Title: CAMK2D, Calcium/calmodulin-dependent protein kinase type II subunit delta, Sus scrofa

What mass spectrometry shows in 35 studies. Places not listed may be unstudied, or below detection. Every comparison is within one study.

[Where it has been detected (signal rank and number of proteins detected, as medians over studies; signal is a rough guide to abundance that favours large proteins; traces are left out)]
* left ventricle  rank 70 of 5000 (1 study)
* caudate nucleus  rank 76 of 5100 (1 study)
* right ventricle  rank 76 of 5000 (1 study)
* right atrium  rank 92 of 5200 (1 study)
* left atrium  rank 100 of 5200 (1 study)
* heart  rank 120 of 1400 (1 study)
* cerebral cortex  rank 240 of 4600 (1 study)
* ileum  rank 230 of 3300 (1 study)
* heart left ventricle  rank 220 of 2400 (2 studies, 170 to 260)
* heart  rank 210 of 1700 (3 studies, 170 to 210)
* duodenum  rank 360 of 3500 (1 study)
* lung  rank 450 of 4600 (1 study)
* pancreatic ductal organoids  rank 620 of 8300 (1 study)
* jejunum  rank 430 of 3500 (1 study)
* retina  rank 210 of 630 (2 studies, 170 to 240)
* stomach pylorus  rank 450 of 3000 (1 study)
* biceps femoris muscle  rank 290 of 910 (1 study)
* triceps brachii muscle  rank 310 of 950 (1 study)
* skeletal muscle  rank 440 of 1800 (4 studies, 310 to 470)
* cecum  rank 690 of 3500 (1 study)
* skeletal muscle (upper arm)  rank 470 of 1600 (1 study)
* lung  rank 760 of 4200 (2 studies, 490 to 1000)
* proximal colon  rank 710 of 3500 (1 study)
* lung lower lobe  rank 680 of 3200 (1 study)
* skeletal muscle (thigh)  rank 510 of 1700 (1 study)
* endometrium  rank 880 of 5100 (1 study)
* pancreas  rank 1000 of 6500 (2 studies, 840 to 1200)
* stomach fundus  rank 620 of 2400 (1 study)
* lung upper lobe  rank 710 of 2900 (1 study)
* skeletal muscle  rank 380 of 780 (1 study)
* longissimus dorsi muscle  rank 1100 of 5100 (1 study)
* artery  rank 720 of 2100 (1 study)
* small intestine submucosa  rank 620 of 1300 (1 study)
* vocal fold  rank 680 of 1600 (1 study)
* pituitary gland  rank 1400 of 6400 (1 study)
* jejunum  rank 670 of 1300 (1 study)
* airway leukocytes  rank 1000 of 2400 (1 study)
* jejunum (Sus scrofa domesticus with Porcine epidemic diarrhea virus)  rank 740 of 1300 (1 study)
* peripheral blood mononuclear cells  rank 1100 of 2800 (1 study)
* fermented sausage (Sus scrofa with Lactococcus lactis)  rank 980 of 1900 (1 study)
* distal colon  rank 1300 of 3200 (1 study)
* breast  rank 1100 of 2200 (1 study)
* liver  rank 2000 of 5600 (1 study)
* anterior pituitary cells  rank 2200 of 6400 (1 study)
* IPEC-J2 cells  rank 1300 of 2000 (1 study)
* muscle satellite cells  rank 1700 of 2700 (1 study)
* granulosa cells  rank 2200 of 3100 (1 study)

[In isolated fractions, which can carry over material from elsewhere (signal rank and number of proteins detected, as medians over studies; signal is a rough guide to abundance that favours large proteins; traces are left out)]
* heart, extracellular matrix  rank 120 of 530 (1 study)
* gastric parietal cells, stimulation-associated vesicles  rank 540 of 2400 (1 study)
* gastric parietal cells, tubulovesicles  rank 580 of 2400 (1 study)

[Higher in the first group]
* 6 months vs 0 months old, large-body Lijiang pigs, in longissimus dorsi muscle of large-body Lijiang pigs: 3.5× (n=3)
* 6 months vs 0 months old, small-body Lijiang pigs, in longissimus dorsi muscle of small-body Lijiang pigs: 2.7× (n=3)
* differentiated vs proliferating, DMD, in satellite cells isolated from skeletal muscle of 3-day-old pigs and expanded in culture: 1.9× (n=4)